Fecal metabolites of C57BL/6 mice colonized with Altered Schaedler flora versus germ-free mice

Germ-free C57BL/6 mice were compared with mice carrying the Altered Schaedler flora, a defined community of eight bacterial strains, by untargeted HILIC positive-mode LC-MS of stool. Differences point to compounds that even a minimal gut community produces, transforms or consumes.

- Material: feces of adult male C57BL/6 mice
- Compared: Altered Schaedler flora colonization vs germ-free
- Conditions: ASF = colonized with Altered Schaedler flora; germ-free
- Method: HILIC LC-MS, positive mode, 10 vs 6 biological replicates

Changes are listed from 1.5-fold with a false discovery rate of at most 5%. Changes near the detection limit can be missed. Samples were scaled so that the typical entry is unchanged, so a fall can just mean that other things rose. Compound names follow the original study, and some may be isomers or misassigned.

Of 187 compounds tested, 58 were higher and 50 lower in “ASF” than in “germ-free”.

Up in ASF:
{"compound": "N-Acetylhistamine", "fold": "210×"}
{"compound": "Nicotinic acid", "fold": "50×"}
{"compound": "N1,N12-Diacetylspermine", "fold": "25×"}
{"compound": "PE 34:2", "fold": "14×"}
{"compound": "Pantothenic acid", "fold": "8.4×"}
{"compound": "N-Acetylaspartic acid", "fold": "8×"}
{"compound": "Sphingosine", "fold": "6.5×"}
{"compound": "N-Acetylputrescine", "fold": "5.7×"}
{"compound": "Pyridoxine", "fold": "5.6×"}
{"compound": "Pyroglutamic acid", "fold": "5.3×"}
{"compound": "N-Acetylglutamine", "fold": "5×"}
{"compound": "Anthranilic acid", "fold": "5×"}
{"compound": "Proline", "fold": "4.9×"}
{"compound": "Phosphocholine", "fold": "4.7×"}
{"compound": "1-Methylguanine", "fold": "4.7×"}
{"compound": "Glycerophosphocholine", "fold": "4×"}
{"compound": "5-Methylcytosine", "fold": "3.9×"}
{"compound": "CAR 4:0;OH", "fold": "3.7×"}
{"compound": "Biotin", "fold": "3.3×"}
{"compound": "4-Acetamidobutanoic acid", "fold": "3.3×"}
{"compound": "CAR 5:0", "fold": "2.8×"}
{"compound": "beta-Alanine", "fold": "2.6×"}
{"compound": "Alanine", "fold": "2.6×"}
{"compound": "Adenosine", "fold": "2.6×"}
{"compound": "Linoleoyl ethanolamide", "fold": "2.6×"}
{"compound": "CAR 7:0", "fold": "2.6×"}
{"compound": "Homoarginine", "fold": "2.5×"}
{"compound": "Cadaverine", "fold": "2.5×"}
{"compound": "CAR 4:0", "fold": "2.4×"}
{"compound": "Guanidinosuccinic acid", "fold": "2.4×"}
{"compound": "3-Methylhistidine", "fold": "2.4×"}
{"compound": "N-Acetylgalactosamine", "fold": "2.2×"}
{"compound": "Putrescine", "fold": "2.2×"}
{"compound": "N-Methylserotonin", "fold": "2.1×"}
{"compound": "1-Methylhistamine", "fold": "2.1×"}
{"compound": "Glycine", "fold": "2.1×"}
{"compound": "GABA", "fold": "2.1×"}
{"compound": "Tyramine", "fold": "2.1×"}
{"compound": "Kynurenic acid", "fold": "2×"}
{"compound": "Methionine", "fold": "2×"}
{"compound": "N-Acetylalanine", "fold": "2×"}
{"compound": "N-Acetyltryptophan", "fold": "1.9×"}
{"compound": "Arginine", "fold": "1.9×"}
{"compound": "Imidazolepropionic acid", "fold": "1.8×"}
{"compound": "Histamine", "fold": "1.8×"}
{"compound": "Tryptophan", "fold": "1.8×"}
{"compound": "N6,N6-Dimethyllysine", "fold": "1.8×"}
{"compound": "Tryptamine", "fold": "1.7×"}
{"compound": "NMMA", "fold": "1.7×"}
{"compound": "2'-Deoxyadenosine", "fold": "1.7×"}
{"compound": "Lysine", "fold": "1.6×"}
{"compound": "Pyridoxamine", "fold": "1.6×"}
{"compound": "Phenylalanine", "fold": "1.6×"}
{"compound": "SDMA", "fold": "1.6×"}
{"compound": "N-Acetylleucine", "fold": "1.5×"}
{"compound": "N6,N6,N6-Trimethyllysine", "fold": "1.5×"}
{"compound": "Serotonin", "fold": "1.5×"}
{"compound": "Ornithine", "fold": "1.5×"}

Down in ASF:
{"metabolite": "N2,N2-Dimethylguanosine", "fold": "7600×"}
{"metabolite": "Guanosine", "fold": "890×"}
{"metabolite": "5'-Methylthioadenosine", "fold": "35×"}
{"metabolite": "Glucosamine", "fold": "13×"}
{"metabolite": "Nicotinamide", "fold": "12×"}
{"metabolite": "1-Methylguanosine", "fold": "12×"}
{"metabolite": "Xanthosine", "fold": "6.8×"}
{"metabolite": "5-Methylcytidine", "fold": "6×"}
{"metabolite": "PC O-36:5 or PC P-36:4", "fold": "5.8×"}
{"metabolite": "PE P-36:4 or PE O-36:5", "fold": "5.1×"}
{"metabolite": "Cytosine", "fold": "4.9×"}
{"metabolite": "LPE 18:0", "fold": "4.8×"}
{"metabolite": "PE P-38:5 or PE O-38:6", "fold": "4.8×"}
{"metabolite": "Cytidine", "fold": "4.7×"}
{"metabolite": "N4-Acetylcytidine", "fold": "4.6×"}
{"metabolite": "PE P-38:4 or PE O-38:5", "fold": "4.2×"}
{"metabolite": "PE 36:2", "fold": "4×"}
{"metabolite": "Threonine", "fold": "3.9×"}
{"metabolite": "LPC 18:0", "fold": "3.3×"}
{"metabolite": "PC 30:0", "fold": "3.1×"}
{"metabolite": "LPC 16:1", "fold": "3×"}
{"metabolite": "Pseudouridine", "fold": "2.7×"}
{"metabolite": "PE P-36:2 or PE O-36:3", "fold": "2.6×"}
{"metabolite": "LPC O-16:1", "fold": "2.6×"}
{"metabolite": "LPC 20:4", "fold": "2.5×"}
{"metabolite": "1-Methylnicotinamide", "fold": "2.5×"}
{"metabolite": "CAR 2:0", "fold": "2.4×"}
{"metabolite": "Carnosine", "fold": "2.4×"}
{"metabolite": "PE P-34:1 or PE O-34:2", "fold": "2.4×"}
{"metabolite": "PE 34:0", "fold": "2.3×"}
{"metabolite": "SM 18:1;O2/16:0", "fold": "2.3×"}
{"metabolite": "LPE 18:1", "fold": "2.3×"}
{"metabolite": "LPC 24:0", "fold": "2.2×"}
{"metabolite": "LPE 20:0", "fold": "2.2×"}
{"metabolite": "CAR 5:0;DC", "fold": "2.1×"}
{"metabolite": "Cer 18:1;O2/16:0", "fold": "2×"}
{"metabolite": "PC 36:2", "fold": "2×"}
{"metabolite": "Methylimidazoleacetic acid", "fold": "2×"}
{"metabolite": "PC 34:3", "fold": "1.9×"}
{"metabolite": "Asparagine", "fold": "1.9×"}
{"metabolite": "N-alpha-Acetylarginine", "fold": "1.8×"}
{"metabolite": "LPE 18:2", "fold": "1.8×"}
{"metabolite": "N6-Methyllysine", "fold": "1.8×"}
{"metabolite": "LPC 16:0", "fold": "1.7×"}
{"metabolite": "LPC 20:1", "fold": "1.7×"}
{"metabolite": "PC 32:2", "fold": "1.7×"}
{"metabolite": "Hydroxyproline", "fold": "1.7×"}
{"metabolite": "Creatinine", "fold": "1.6×"}
{"metabolite": "Glutamine", "fold": "1.6×"}
{"metabolite": "Biopterin", "fold": "1.5×"}

N-acetylhistamine, nicotinic acid and N1,N12-diacetylspermine rise most steeply with colonization, pointing to bacterial acetylation of amines and to microbial vitamin metabolism. Several nucleosides fall sharply, including N2,N2-dimethylguanosine, guanosine and 5'-methylthioadenosine, and so do several plasmalogen-type PE species, consistent with microbes consuming them. Germ-free and colonized mice are necessarily housed apart, so some differences may reflect housing.